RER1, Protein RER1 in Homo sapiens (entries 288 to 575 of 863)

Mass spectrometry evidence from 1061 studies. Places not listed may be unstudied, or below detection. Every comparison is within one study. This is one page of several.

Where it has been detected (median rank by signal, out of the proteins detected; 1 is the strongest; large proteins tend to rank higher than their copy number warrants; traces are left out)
* WI-38 cells  #1300 of 2500 (1 study)
* stratum corneum  #1500 of 3500 (1 study)
* HCCLM3 cells  #2000 of 5800 (1 study)
* diffuse intrinsic pontine glioma cells  #1500 of 3300 (1 study)
* MOLM-13 cells  #2000 of 5800 (3 studies, 1200 to 2600)
* colon goblet cells  #2100 of 6800 (1 study)
* ES-2 cells  #1800 of 4800 (1 study)
* HepaRG cells  #1300 of 2300 (2 studies, 1200 to 1300)
* MM1 cells  #2100 of 6400 (4 studies, 1700 to 3900)
* iPSC-derived dopaminergic neurons  #2500 of 8800 (1 study)
* sputum  #1200 of 2200 (2 studies, 920 to 1600)
* UPMM2 cells  #1400 of 3000 (1 study)
* TIG-3 cells  #2200 of 6700 (1 study)
* monocytes (Homo sapiens with Zika virus)  #1400 of 2800 (1 study)
* high-grade glioma  #1800 of 4600 (1 study)
* lung tumor  #1800 of 4700 (5 studies, 1500 to 2500)
* Hs 766T cells  #1300 of 2400 (2 studies, 1100 to 1500)
* mobilized peripheral blood CD34+ cells  #2400 of 8300 (1 study)
* U251 cells  #2000 of 5400 (3 studies, 1300 to 2900)
* iPSC-derived myoblasts  #2000 of 5700 (1 study)
* myocardium  #2100 of 6000 (1 study)
* pancreatic tumor  #2300 of 7600 (3 studies, 1600 to 3400)
* UPMM3 cells  #1500 of 3200 (1 study)
* iPSC-derived macrophages  #1800 of 4500 (4 studies, 1300 to 2300)
* A549 cells  #2200 of 6500 (24 studies, middle half 1900 to 2900)
* pancreatic tumor epithelium  #1500 of 3200 (1 study)
* Caco-2 cells  #1800 of 4500 (5 studies, 1600 to 3500)
* BPH1 cells  #1100 of 1600 (1 study)
* blood platelets  #1400 of 2600 (4 studies, 1200 to 2000)
* CFPAC-1 cells  #1300 of 2300 (1 study)
* MCF7 and T47D cells  #2300 of 7400 (1 study)
* MCF10A cells  #2200 of 6300 (7 studies, 1300 to 2800)
* Calu-3 cells  #2300 of 7400 (2 studies, 1900 to 2800)
* MRC-5 cells (Homo sapiens with Simian adenovirus Y25 with Severe acute respiratory syndrome coronavirus 2)  #2100 of 5900 (1 study)
* prostate cancer organoids  #2300 of 7100 (1 study)
* MM6 cells  #2100 of 5900 (1 study)
* low-density neutrophils  #1600 of 3200 (1 study)
* MOLT-4 cells  #2100 of 6100 (1 study)
* SH-SY5Y cells  #2400 of 7500 (13 studies, middle half 1500 to 2900)
* SW480 cells  #2400 of 7400 (6 studies, 1100 to 4200)
* EGI-1 cells  #2100 of 5800 (1 study)
* synovial fibroblasts  #2100 of 6000 (1 study)
* urothelial tumor cells  #1700 of 3700 (1 study)
* Huh7 xenograft tumor (Homo sapiens with Mus musculus)  #1800 of 4400 (1 study)
* monocytes  #1500 of 2800 (1 study)
* MEG-01 cells  #2300 of 7300 (2 studies, 1600 to 3100)
* WM239A cells  #2300 of 7200 (1 study)
* DU145 cells  #2200 of 6200 (2 studies, 1400 to 2900)
* MRC-5 cells  #1900 of 4700 (2 studies, 1500 to 2300)
* muscle-tendon tissue  #1500 of 3000 (1 study)
* THP-1 cells  #2100 of 5500 (14 studies, middle half 1500 to 2500)
* umbilical vein endothelial cells  #2100 of 5600 (4 studies, 1200 to 2400)
* BT-474 cells  #2400 of 7700 (2 studies, 2200 to 2700)
* Jurkat cells  #2300 of 6700 (12 studies, middle half 1500 to 3000)
* colon organoids  #2000 of 5400 (2 studies, 2000 to 2100)
* MDA-MB-231-LM2 cells  #2100 of 5600 (1 study)
* tonsil  #2000 of 5000 (1 study)
* SK-MEL-147 cells  #2500 of 8000 (1 study)
* blood  #1600 of 3400 (1 study)
* telencephalic organoids  #2200 of 5900 (1 study)
* OKF6/TERT1 cells  #1800 of 4100 (1 study)
* SCC-25 cells  #1600 of 3300 (1 study)
* MDA-MB-231 cells  #1900 of 4700 (26 studies, middle half 1500 to 2400)
* left ventricle myocardium  #1500 of 2800 (1 study)
* HEK293T cells  #2200 of 6300 (25 studies, middle half 1900 to 3000)
* THP-1 cells (Homo sapiens with Semliki Forest virus)  #2000 of 4900 (1 study)
* urinary bladder  #1900 of 4600 (1 study)
* T24 cells  #1900 of 4400 (4 studies, 970 to 2800)
* HEK293 Flp-In cells  #2600 of 8400 (1 study)
* Huh7 cells (Homo sapiens with SARS coronavirus)  #2300 of 6500 (1 study)
* HFFF-TERT fibroblasts (Homo sapiens with Human betaherpesvirus 5)  #2400 of 7000 (2 studies, 1900 to 2800)
* RPE1 cells  #1900 of 4600 (3 studies, 1400 to 2100)
* HCT116 cells  #2200 of 5800 (27 studies, middle half 1700 to 3100)
* mammary xenograft tumor (Homo sapiens with Mus musculus)  #2600 of 8100 (1 study)
* dermal fibroblasts  #2200 of 5700 (9 studies, middle half 1100 to 2300)
* epidermis  #1400 of 2200 (2 studies, 1300 to 1400)
* olfactory neuroepithelial cells  #1600 of 2900 (1 study)
* transplanted colon organoids  #2000 of 4700 (1 study)
* B cells  #2000 of 4900 (2 studies, 310 to 3700)
* oocytes  #1300 of 1900 (1 study)
* AGS cells  #2100 of 5300 (3 studies, 1800 to 3100)
* peripheral blood mononuclear cells  #2300 of 6300 (3 studies, 1500 to 2400)
* adrenal gland  #2400 of 6900 (2 studies, 1500 to 3300)
* kidney  #1700 of 3600 (4 studies, 730 to 2600)
* skull bone marrow  #1900 of 4300 (1 study)
* bone marrow stromal stem cells  #1800 of 3700 (1 study)
* HD-MB03 cells  #1900 of 4300 (2 studies, 1400 to 2500)
* iPSC-derived cardiac cells  #2400 of 6800 (1 study)
* differentiated neurons  #1700 of 3200 (1 study)
* SW1710 cells  #1500 of 2500 (1 study)
* lymphoma cell lines  #2800 of 9100 (1 study)
* Calu-3 cells (Homo sapiens with Severe acute respiratory syndrome coronavirus 2)  #2500 of 7400 (4 studies, 1500 to 3200)
* Patu-T cells  #1600 of 2800 (1 study)
* A549 cells (Homo sapiens with Influenza A virus)  #2700 of 8600 (3 studies, 2500 to 3200)
* SF188 cells  #1600 of 2800 (1 study)
* circulating osteoprogenitor cells  #1600 of 2900 (1 study)
* proximal tubular epithelial cells  #2400 of 6400 (1 study)
* Ewing sarcoma xenograft tumors (Homo sapiens with Mus musculus)  #2200 of 5600 (1 study)
* HL-60 cells  #2200 of 5500 (4 studies, 1100 to 2500)
* activated CD4+ T cells  #1800 of 3400 (1 study)
* U2OS cells  #2200 of 5400 (17 studies, middle half 1500 to 3200)
* MDA-MB-468 cells  #2200 of 5600 (5 studies, 1300 to 4100)
* pancreatic duct-like organoids  #2200 of 5200 (2 studies, 1800 to 2500)
* H226 cells  #1700 of 3100 (1 study)
* MO3.13 cells  #1700 of 3200 (1 study)
* ileum  #1800 of 3500 (1 study)
* KG-1a cells  #2300 of 6000 (1 study)
* lung microvascular endothelial cells  #2000 of 4600 (1 study)
* U937 cells  #2300 of 5800 (5 studies, 2200 to 3300)
* trophoblast stem cells  #2200 of 5200 (2 studies, 1400 to 3000)
* NCI-H1975 cells  #2300 of 5500 (2 studies, 1800 to 2700)
* HEL cells  #2300 of 5500 (1 study)
* iPSC-derived retinal pigment epithelium  #2700 of 7600 (1 study)
* 1BR3-hTERT cells  #2600 of 7400 (1 study)
* induced pluripotent stem cells  #2700 of 7900 (10 studies, middle half 2400 to 3600)
* esophagus  #1900 of 3900 (2 studies, 440 to 3400)
* pelvis  #2300 of 5400 (1 study)
* esophageal epithelium  #1500 of 2500 (1 study)
* placental villi  #1800 of 3200 (1 study)
* BxPC-3 cells  #1500 of 2400 (1 study)
* mature monocyte-derived dendritic cells (Homo sapiens with human herpesvirus 1)  #1900 of 3800 (1 study)
* HPAC cells  #2000 of 4300 (2 studies, 1600 to 2500)
* HEL92.1.7 cells  #2400 of 5800 (1 study)
* urothelial tumoroids  #1900 of 3800 (1 study)
* pancreatic ductal adenocarcinoma xenograft (Homo sapiens with Mus musculus)  #1700 of 2800 (1 study)
* NCI-H929 cells  #2900 of 8500 (1 study)
* NCI-H1650 cells  #1800 of 3300 (1 study)
* cortical plate  #1600 of 2600 (1 study)
* bone marrow mesenchymal stem cells  #2300 of 5500 (2 studies, 1400 to 3300)
* LS1034 cells  #2800 of 7900 (1 study)
* OCI-AML3 cells  #2200 of 5100 (2 studies, 1700 to 2800)
* mature monocyte-derived dendritic cells (Homo sapiens with human herpesvirus 2)  #2000 of 3800 (1 study)
* mature monocyte-derived dendritic cells  #1900 of 3800 (1 study)
* BT-549 cells  #2600 of 7000 (3 studies, 1600 to 5000)
* BEAS-2B cells  #2300 of 5100 (2 studies, 920 to 3600)
* monocyte-derived mature dendritic cells (Homo sapiens with Human alphaherpesvirus 2)  #2000 of 3900 (1 study)
* iPSC-derived cortical neurons  #2300 of 5500 (2 studies, 2100 to 2600)
* RKO cells  #2600 of 6500 (6 studies, 1500 to 4700)
* U1 cells (Homo sapiens with Human immunodeficiency virus 1)  #2600 of 6400 (1 study)
* medulloblastoma tumor  #2900 of 8300 (1 study)
* breast cell lines  #1600 of 2300 (1 study)
* HLE-B3 cells  #2200 of 4600 (1 study)
* small airway  #1600 of 2600 (1 study)
* testis  #2400 of 5700 (1 study)
* colorectal cancer organoids  #2500 of 6300 (2 studies, 2000 to 3100)
* cortical organoids  #2200 of 4800 (3 studies, 2000 to 2600)
* stem cell-derived cerebral organoids  #2400 of 5600 (1 study)
* PNT1A cells  #2300 of 5300 (1 study)
* Huh7 cells (Homo sapiens with Severe acute respiratory syndrome coronavirus 2)  #2800 of 7600 (1 study)
* IGROV1 cells  #2300 of 5200 (1 study)
* pancreatic cancer cells  #2600 of 6300 (3 studies, 1300 to 2800)
* A549 cells (Homo sapiens with Severe acute respiratory syndrome coronavirus 2)  #1900 of 3600 (3 studies, 1600 to 2600)
* organotypic epidermis  #2700 of 6700 (1 study)
* cultured breast cell line  #2700 of 6900 (1 study)
* THP-1 cells (Homo sapiens with Mycobacterium marinum)  #1800 of 3100 (1 study)
* SK-N-BE(2) cells (Homo sapiens with Human alphaherpesvirus 3)  #2400 of 5600 (1 study)
* NBL-S cells  #2000 of 3900 (1 study)
* lung adenocarcinoma cells  #2800 of 7100 (2 studies, 2700 to 2800)
* visceral adipose tissue  #1600 of 2500 (1 study)
* SKM-1 cells  #2500 of 6000 (1 study)
* C-28/I2 cells  #2000 of 3800 (1 study)
* CD34+ bone marrow cells  #2100 of 4100 (1 study)
* UM-UC-3 cells  #2100 of 4100 (2 studies, 1300 to 2900)
* acute myeloid leukemia cells  #2200 of 4300 (1 study)
* skeletal muscle  #2100 of 4200 (5 studies, 1200 to 3200)
* paraganglioma  #1900 of 3500 (1 study)
* Mast97 cells  #3100 of 8700 (1 study)
* Mono-Mac-6 cells  #2600 of 6000 (1 study)
* HPDE cells  #1700 of 2500 (1 study)
* carotid atherosclerotic plaque  #2200 of 4400 (1 study)
* Capan-2 cells  #2000 of 3700 (2 studies, 1200 to 2800)
* OE19 cells  #1900 of 3200 (1 study)
* SD-1 cells  #2500 of 5700 (1 study)
* brown adipocytes  #1900 of 3100 (1 study)
* EOL-1 cells  #2600 of 5900 (1 study)
* ME-1 cells  #2600 of 5800 (1 study)
* epithelium overlying fibroblastic foci  #1700 of 2500 (1 study)
* LM3 cells  #2400 of 5300 (1 study)
* GP2d cells  #2700 of 6200 (1 study)
* frontal lobe  #1800 of 3000 (1 study)
* cancer-associated fibroblasts  #2800 of 6700 (2 studies, 2400 to 3200)
* adipose tissue mast cells  #1800 of 3000 (1 study)
* DKFZ-BT40 cells  #2600 of 5600 (1 study)
* fibroblasts (Homo sapiens with human cytomegalovirus)  #2800 of 6600 (1 study)
* QH cells  #2000 of 3500 (1 study)
* fibroblasts (Homo sapiens with Murine respirovirus)  #2900 of 7300 (1 study)
* nasal epithelium ALI culture (Homo sapiens with Severe acute respiratory syndrome coronavirus 2)  #2200 of 4300 (1 study)
* HUVEC-CS cells  #2600 of 5900 (1 study)
* regulatory T cells  #1900 of 3100 (1 study)
* nasal epithelium ALI culture  #2200 of 4300 (1 study)
* SIG-M5 cells  #2600 of 5800 (1 study)
* monocyte-derived mature dendritic cells (Homo sapiens with Human alphaherpesvirus 1)  #2100 of 3900 (1 study)
* myoblasts  #2000 of 3400 (1 study)
* monocyte-derived mature dendritic cells  #2100 of 3900 (1 study)
* LN-229 cells  #1900 of 2900 (1 study)
* honeycomb cyst airway  #2100 of 3500 (1 study)
* myoblasts (Homo sapiens with Zika virus)  #2000 of 3300 (1 study)
* lymphoblastoid cells  #1800 of 2700 (1 study)
* embryonic stem cells  #2900 of 7200 (5 studies, 1700 to 3500)
* WaGa cells (Homo sapiens with Merkel cell polyomavirus)  #2200 of 4000 (1 study)
* heart left ventricle  #2900 of 6800 (2 studies, 2600 to 3100)
* tumor-associated macrophages  #2400 of 4700 (2 studies, 1600 to 3100)
* pluripotent stem cell-derived neurons  #2200 of 4100 (1 study)
* ML-2 cells  #2700 of 5800 (1 study)
* left ventricle  #2500 of 5300 (4 studies, 1900 to 3900)
* NB4 cells  #2500 of 4900 (2 studies, 2000 to 2900)
* SCC61 cells  #2000 of 3300 (1 study)
* A549-hACE2 cells  #2900 of 6700 (1 study)
* A549-hACE2 cells (Homo sapiens with Severe acute respiratory syndrome coronavirus 2)  #2900 of 6700 (1 study)
* adipocytes  #2200 of 3700 (2 studies, 2100 to 2200)
* induced regulatory T cells  #2100 of 3500 (1 study)
* skin mast cells  #1900 of 2900 (1 study)
* PL-21 cells  #2700 of 5700 (1 study)
* A549 cells (Homo sapiens with Simian adenovirus Y25 with Severe acute respiratory syndrome coronavirus 2)  #2800 of 6400 (1 study)
* PLB-985 cells  #2700 of 5900 (1 study)
* KCNR cells  #3300 of 8700 (1 study)
* ECRF24 cells  #2100 of 3300 (1 study)
* MAST109 cells  #3300 of 8700 (1 study)
* neural progenitor cells  #3100 of 7300 (3 studies, 2400 to 4000)
* ARPE-19 cells  #2900 of 6600 (2 studies, 1400 to 4400)
* pancreatic cancer cell lines  #2100 of 3500 (1 study)
* AML cells  #2700 of 5800 (4 studies, 1000 to 3200)
* imBMEP-A cells  #2100 of 3500 (1 study)
* brain microvascular endothelial cells  #2500 of 4900 (5 studies, 1200 to 3000)
* SK-MEL-239 cells  #2500 of 4700 (1 study)
* SET-2 cells  #2800 of 5900 (1 study)
* GSC456 glioblastoma stem cells  #3000 of 7000 (1 study)
* KG-1 cells  #2800 of 6000 (1 study)
* iPSC-derived microglia  #3000 of 6700 (2 studies, 1600 to 4400)
* NCI-H292 cells  #2800 of 6000 (1 study)
* cardiac microtissue  #2100 of 3300 (1 study)
* cerebellum  #2100 of 3300 (2 studies, 1600 to 2600)
* Purkinje cells  #2100 of 3400 (1 study)
* OVCAR-8 cells  #2900 of 6300 (2 studies, 2200 to 3600)
* medulloblastoma  #3200 of 7700 (2 studies, 2900 to 3600)
* Kasumi-1 cells  #2700 of 5200 (2 studies, 2600 to 2700)
* COR-L24 cells  #3400 of 8500 (1 study)
* Expi293F cells  #2200 of 3400 (1 study)
* synovial membrane  #3100 of 7000 (1 study)
* endothelial cells  #2400 of 4300 (1 study)
* 293T cells  #3200 of 7600 (1 study)
* HPB-ALL cells  #2100 of 3200 (1 study)
* AMO-1 cells  #2700 of 5300 (1 study)
* 293T cells (Homo sapiens with Severe acute respiratory syndrome coronavirus 2)  #3200 of 7600 (1 study)
* endometrium  #2300 of 4000 (1 study)
* mesangial cells  #3100 of 6800 (1 study)
* HFFF2 cells (Homo sapiens with Human betaherpesvirus 5)  #3100 of 6800 (1 study)
* Flp-In 293 cells  #3300 of 7700 (1 study)
* AML blasts  #2700 of 5000 (1 study)
* PEER cells  #2200 of 3400 (1 study)
* colon cancer cells  #3000 of 6100 (1 study)
* RS4;11 cells  #2900 of 5800 (1 study)
* N/TERT keratinocytes  #2600 of 4700 (1 study)
* colon submucosa/wall  #2100 of 3000 (1 study)
* thymus  #2100 of 3100 (1 study)
* soleus muscle  #2900 of 5800 (1 study)
* HPNE cells  #2700 of 4900 (1 study)
* OCI-AML5 cells  #3000 of 5900 (1 study)
* HGEK-16 gingival keratinocytes (Homo sapiens with Aggregatibacter aphrophilus)  #2200 of 3300 (1 study)
* hematopoietic stem cells  #2300 of 3500 (1 study)
* cerebral cortex  #2400 of 3700 (1 study)
* HFFF-TERT fibroblasts (Homo sapiens with human cytomegalovirus)  #3300 of 7300 (1 study)
* A-498 cells  #3300 of 7400 (1 study)
* iPSC-derived astrocytes (Homo sapiens with JC polyomavirus)  #3400 of 7600 (1 study)
* placental villi (Homo sapiens with Zika virus)  #2200 of 3200 (1 study)
* cardiac organoids  #2800 of 5000 (2 studies, 2300 to 3200)
* bone marrow plasma cells  #2700 of 4900 (2 studies, 1800 to 3700)
* kidney tubular epithelial cells  #3800 of 9200 (1 study)
* Hs 578T cells  #3000 of 5800 (1 study)
* A549 cells (Homo sapiens with Influenza B virus)  #2900 of 5300 (1 study)
* frontal cortex  #2900 of 5500 (2 studies, 1800 to 4000)
* Ewing sarcoma cells  #3400 of 7300 (1 study)
* Caco-2 cells (Homo sapiens with Severe acute respiratory syndrome coronavirus 2)  #2800 of 5200 (3 studies, 2600 to 3400)
* tumor pericytes  #2900 of 5600 (1 study)
* retinal pigment epithelium  #3300 of 7100 (1 study)
* temporal cortex  #2900 of 5300 (1 study)
* stem cell-derived cardiomyocyte aggregates  #2500 of 4000 (1 study)
* dental pulp stem cells  #2600 of 4400 (1 study)
* femoral artery  #2400 of 3600 (1 study)
* vertebra  #3000 of 5700 (1 study)
* BJ-5ta cells  #3200 of 6400 (1 study)
* memory T cells  #3000 of 5500 (1 study)
* LOUCY cells  #2400 of 3600 (1 study)
* intestinal epithelial cell monolayers  #3000 of 5500 (1 study)
* CCRF-CEM cells  #2400 of 3600 (1 study)
* HSB-2 cells  #2300 of 3300 (1 study)
* coronary artery smooth muscle cells  #2400 of 3600 (2 studies, 2200 to 2600)
* A549 cells (Homo sapiens with Human adenovirus C serotype 5)  #3000 of 5600 (1 study)